== Gata4 (Transcription factor GATA-4), Rattus norvegicus ==

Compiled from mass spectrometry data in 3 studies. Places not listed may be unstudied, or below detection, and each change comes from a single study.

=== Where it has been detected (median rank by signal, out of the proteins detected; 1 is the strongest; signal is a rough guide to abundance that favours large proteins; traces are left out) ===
Sertoli cells: rank 2000 of 4400 (1 study)
cardiomyocytes: rank 2100 of 4000 (1 study)
INS-1E cells: rank 6400 of 10000 (1 study)

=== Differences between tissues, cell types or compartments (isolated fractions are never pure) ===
membrane fraction vs total lysate, in Rattus norvegicus INS-1E cells: 1.9× higher (n=3)